## LPE 14:0

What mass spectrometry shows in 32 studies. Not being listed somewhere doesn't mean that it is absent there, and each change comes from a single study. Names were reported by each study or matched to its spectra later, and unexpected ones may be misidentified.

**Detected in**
head (Drosophila melanogaster) — 2 studies
feces (Homo sapiens) — 2 studies
left ventricle (Homo sapiens) — 2 studies
sciatic nerve (Mus musculus) — 2 studies
mother bulb (Corydalis yanhusuo) — 1 study
son bulb (Corydalis yanhusuo) — 1 study
fruit (Eriobotrya japonica) — 1 study
esophagus (Homo sapiens) — 1 study
brain organoids (Homo sapiens) — 1 study
intestinal lumen (Homo sapiens) — 1 study
stool (Homo sapiens) — 1 study
MDA-MB-231 cells (Homo sapiens) — 1 study
MCF-7 cells (Homo sapiens) — 1 study
frontal cortex (Homo sapiens) — 1 study
blood (Homo sapiens) — 1 study
blood plasma (Homo sapiens) — 1 study
liver (Macaca fascicularis) — 1 study
blood serum (Macaca fascicularis) — 1 study
hepatic portal vein serum (Macaca fascicularis) — 1 study
feces (Mus musculus) — 1 study
kidney (Mus musculus) — 1 study
blood plasma (Mus musculus) — 1 study
retina (Mus musculus) — 1 study
skeletal muscle (Mus musculus) — 1 study
cecum (Mus musculus with Bacteroides thetaiotaomicron) — 1 study
bone marrow-derived macrophages (Mus musculus) — 1 study
small intestine contents (Mus musculus) — 1 study
hippocampus (Mus musculus) — 1 study
medulla (Mus musculus) — 1 study
pons (Mus musculus) — 1 study
hypothalamus (Mus musculus) — 1 study
KPC cells (Mus musculus) — 1 study
stomach contents (Mus musculus) — 1 study
proximal small intestine contents (Mus musculus) — 1 study
mid small intestine contents (Mus musculus) — 1 study
distal small intestine contents (Mus musculus) — 1 study
cecal contents (Mus musculus) — 1 study
blood serum (Mus musculus) — 1 study
distal colon (Rattus norvegicus) — 1 study
cultured cells (Trypanosoma brucei brucei) — 1 study
optic tectum (Xenopus laevis) — 1 study
small intestine lumen (microbial community with Homo sapiens) — 1 study
stool (microbial community with Homo sapiens) — 1 study
feces (microbial community with Homo sapiens) — 1 study

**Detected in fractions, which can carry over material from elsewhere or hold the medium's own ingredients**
frontal cortex, extracellular vesicles (Homo sapiens) — 1 study

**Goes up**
amoxicillin vs vehicle — luminal contents of the colon of C57BL/6 mice — 2× (n=5)
MMV688796 (0.5 µM, 5 h) vs DMSO — cultured bloodstream-form Trypanosoma brucei brucei strain 427 cells — 3.5× (n=3)
MMV688958 (0.5 µM, 5 h) vs DMSO — cultured bloodstream-form Trypanosoma brucei brucei strain 427 cells — 2.1× (n=4)

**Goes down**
pancreatic cancer vs healthy — human blood plasma — 1.6× (n=104)
SPT knockout B. thetaiotaomicron vs wild-type B. thetaiotaomicron colonization — caecal samples of germ-free C57BL/6 mice colonized with Bacteroides thetaiotaomicron — 8.4× (n=6)
amoxicillin vs vehicle — luminal contents of the distal small intestine of C57BL/6 mice — 4.8× (n=6)
esophageal adenocarcinoma vs healthy normal esophagus — esophageal biopsy tissue from patients — 3.2× (n=10)
white-fleshed vs orange-fleshed cultivars — fruit flesh of loquat cultivars — 1.9× (n=7)
amoxicillin vs vehicle — luminal contents of the mid small intestine of C57BL/6 mice — 2.5× (n=6)
amoxicillin vs vehicle — luminal contents of the proximal small intestine of C57BL/6 mice — 4× (n=6)
db/db diabetic vs db/m control — sciatic nerve of mice — 2× (n=10)
maturity period vs expansion period — son bulbs of field-grown Corydalis yanhusuo — 2× (n=3)